# Mus musculus Tbc1d24 – TBC1 domain family member 24

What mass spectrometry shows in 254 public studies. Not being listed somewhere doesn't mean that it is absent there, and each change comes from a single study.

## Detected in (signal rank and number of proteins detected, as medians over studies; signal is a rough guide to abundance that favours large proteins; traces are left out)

cultured hippocampal neurons [#660 of 4400 (1 study)]
primary neurons [#1100 of 9200 (1 study)]
reticulocytes [#710 of 2500 (1 study)]
prefrontal cortex [#1200 of 5600 (4 studies, 910 to 1500)]
thalamus [#1200 of 5200 (2 studies, 1000 to 1300)]
cerebral cortex [#1200 of 5000 (13 studies, middle half 1200 to 1700)]
ventral tegmental area [#1100 of 3200 (1 study)]
nucleus accumbens [#1100 of 3600 (2 studies, 990 to 1300)]
medial prefrontal cortex [#940 of 2400 (1 study)]
hypothalamus [#1400 of 5000 (8 studies, middle half 1200 to 1700)]
hippocampus [#1300 of 4200 (43 studies, middle half 1200 to 1500)]
brain [#1500 of 5400 (39 studies, middle half 1300 to 1800)]
dentate gyrus [#1300 of 3800 (2 studies, 1000 to 1500)]
corpus callosum [#1500 of 5100 (2 studies, 1200 to 1800)]
retina [#1500 of 4500 (10 studies, middle half 1300 to 2000)]
muscle [#1300 of 3500 (1 study)]
cortical neurons [#1600 of 4900 (7 studies, 650 to 2400)]
frontal cortex [#1800 of 5400 (2 studies, 1100 to 2500)]
hippocampal neurons [#2100 of 7300 (2 studies, 1200 to 3000)]
striatum [#2000 of 5700 (7 studies, 580 to 3000)]
cortex [#1700 of 4200 (3 studies, 1000 to 1700)]
neural retina [#2100 of 6200 (2 studies, 1500 to 2700)]
pancreas [#2400 of 7400 (2 studies, 1200 to 3600)]
spinal cord [#2100 of 5300 (2 studies, 1800 to 2400)]
brainstem [#2100 of 5000 (2 studies, 1700 to 2600)]
motor cortex [#1400 of 2100 (1 study)]
olfactory bulb [#1900 of 3600 (3 studies, 1500 to 2900)]
cortico-hippocampal neurons [#2000 of 3800 (1 study)]
glomeruli [#3200 of 9700 (1 study)]
cortical neurons (Mus musculus with West Nile virus) [#2300 of 4800 (1 study)]
forebrain [#2900 of 7600 (1 study)]
dentate gyrus granule cell layer [#2100 of 3700 (1 study)]
heart [#2500 of 5200 (8 studies, middle half 2200 to 3400)]
hippocampal CA pyramidal cell layer [#2100 of 3800 (1 study)]
cerebellum [#2900 of 6300 (6 studies, 1700 to 4100)]
embryo head [#3200 of 7400 (1 study)]
NIH-3T3 cells [#2800 of 5700 (1 study)]
brain endothelial cells [#3200 of 7200 (1 study)]
forebrain excitatory neurons [#2600 of 4700 (1 study)]
heart left ventricle [#2700 of 5100 (2 studies, 2600 to 2800)]
cortical astrocytes [#3100 of 6500 (1 study)]
pancreatic islets [#3600 of 8500 (2 studies, 2700 to 4600)]
quadriceps muscle [#2600 of 4000 (1 study)]
podocytes [#3600 of 7400 (1 study)]
hippocampal graft (Homo sapiens with Mus musculus) [#3700 of 7600 (1 study)]
circle of Willis [#2700 of 4000 (1 study)]
liver [#3400 of 6300 (34 studies, middle half 2900 to 4100)]
soleus muscle [#3100 of 4900 (2 studies, 2900 to 3300)]
diaphragm [#3500 of 6100 (1 study)]
bone marrow neutrophils [#2900 of 4200 (1 study)]
cardiac outflow tract [#3600 of 6200 (1 study)]
stomach [#3900 of 7100 (1 study)]
jejunum [#4200 of 7600 (2 studies, 2400 to 5900)]
left ventricle [#3300 of 4800 (3 studies, 2800 to 3800)]
kidney tubules [#4000 of 6600 (1 study)]
N9 microglia [#3900 of 6300 (1 study)]
kidney [#4500 of 8100 (4 studies, 2300 to 5600)]
sciatic nerve [#4300 of 7000 (3 studies, 4200 to 4700)]
cancer-associated fibroblasts [#3800 of 5500 (1 study)]
bone marrow [#4600 of 7600 (2 studies, 3800 to 5400)]
bone marrow-derived macrophages [#4200 of 6500 (3 studies, 3800 to 4900)]
hepatocytes [#4600 of 7700 (2 studies, 4500 to 4800)]
liver sinusoidal endothelial cells [#4300 of 6500 (1 study)]
microglia [#4400 of 7000 (3 studies, 4100 to 4500)]
blood myeloid cells [#4100 of 6000 (1 study)]
BV-2 cells [#4800 of 8100 (1 study)]
large intestine [#4700 of 7300 (1 study)]
testis [#5500 of 9600 (2 studies, 5200 to 5800)]
peritoneal macrophages [#4600 of 6800 (1 study)]
spleen [#4900 of 7500 (3 studies, 4100 to 5800)]
dorsal root ganglion [#5300 of 8800 (2 studies, 5000 to 5600)]
astrocytes [#4700 of 6800 (2 studies, 4300 to 5000)]
IMG microglial cells [#5000 of 7800 (2 studies, 4400 to 5600)]
lung [#5300 of 8300 (2 studies, 4800 to 5700)]
cultured microglia [#4800 of 7000 (1 study)]
embryonic fibroblasts [#4800 of 6900 (4 studies, 2600 to 5900)]
C2C12 cells [#4900 of 7200 (1 study)]
spinal cord macrophages [#5400 of 8400 (1 study)]

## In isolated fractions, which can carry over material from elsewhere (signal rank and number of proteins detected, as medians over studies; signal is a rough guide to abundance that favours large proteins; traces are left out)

brain, myelin [#210 of 1600 (1 study)]
cortical neuron neurites, neurites [#670 of 4500 (1 study)]
brain, extracellular vesicles [#600 of 3700 (1 study)]
blood plasma, extracellular vesicles [#400 of 1500 (1 study)]
cerebral cortex, synaptoneurosomes [#1100 of 8600 (1 study)]
striatum, synaptic membranes [#710 of 3000 (1 study)]
hippocampus, cytosol [#1200 of 7800 (1 study)]
cerebral cortex, cytosol [#1200 of 8200 (1 study)]
brain, membranes [#920 of 4300 (2 studies, 810 to 1000)]
brain, synaptoneurosomes [#950 of 4300 (1 study)]
cortical neuron soma, soma [#1100 of 5800 (1 study)]
cerebral cortex, synaptosomes [#1400 of 8100 (1 study)]
hippocampus, synaptosomes [#1300 of 6600 (2 studies, 1000 to 1500)]
striatum, synaptosomes [#2100 of 7800 (1 study)]

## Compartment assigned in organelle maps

cytoplasm [liver]

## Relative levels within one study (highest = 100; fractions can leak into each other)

brain 100, kidney 51, liver 42
brain 100, liver 32, kidney 28
brain 100, stomach 23, bone marrow 23, spleen 20, down to gonadal adipose tissue 10
dorsal spinal cord 100, sciatic nerve 27, dorsal root ganglion 23
hippocampus 100, frontal cortex 93, striatum 84, tectum 75, down to cerebellum 31

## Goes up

liver of mice | advanced NASH (fibrotic) vs normal | 1.7× (n=8)
cytoplasmic fraction of livers from 3-month-old C57BL/6 mice | hepatocyte-specific Atg7 knockout vs control | 2.1×
mouse macrophages in culture | Neisseria OMVs (50 µg/mL, 24 h) vs PBS | 1.8× (n=3)
neocortex lysate of CD-1 mice | E15.5 vs E14 | 3.1× (n=3)
neocortex lysate of CD-1 mice | P0 vs E17 | 1.7× (n=3)
pancreatic islets of female mice | beta-cell Vps41 knockout vs floxed control | 2.7× (n=3)

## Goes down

mouse embryonic fibroblasts and early iPSC colonies during reprogramming with Yamanaka factors | CYLD-deficient vs wild-type, day 3 of reprogramming | 1.6× (n=3)
mouse embryonic fibroblasts and early iPSC colonies during reprogramming with Yamanaka factors | CYLD-deficient vs wild-type, day 4 of reprogramming | 2.2× (n=3)
mouse embryonic stem cells (E14TG2a) differentiated towards epiblast-like cells | 72 h of epiblast-like cell induction vs untreated | 2.1× (n=4)
mouse CCE embryonic stem cells | Lsd1 knockout vs wild type | 1.5× (n=4)
right ventricle of mice | Pkp2 conditional knockout vs control | 1.4× (n=5)
spleen of C57BL/6J mice | 4 weeks vs 1 week of age | 1.5× (n=10)
synaptic membrane fraction from striatum of mice | glutamatergic neuron-specific Fbxo7 knockout vs wild type | 1.5× (n=3)

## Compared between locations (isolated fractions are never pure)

Mus musculus | brain capillary fraction vs whole brain lysate | 3.9× lower (n=4)
Mus musculus | isolated brain endothelial cells vs full brain tissue | 24× lower (n=4)
Mus musculus | cerebellum vs frontal cortex | 3× lower (n=8)
Mus musculus | dorsal spinal cord vs dorsal root ganglia | 4.4× higher (n=6)
Mus musculus | kidney vs brain | 2× lower (n=2)
Mus musculus | kidney vs brain | 3.7× lower (n=2)
Mus musculus | liver vs brain | 2.4× lower (n=2)
Mus musculus | liver vs brain | 3.1× lower (n=2)

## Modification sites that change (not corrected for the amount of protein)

S482 phosphorylation (Q3UUG6): cortex of 4-6 week-old mice | TrkC D240A;D242A knock-in vs wild type | 1.3× lower (n=4)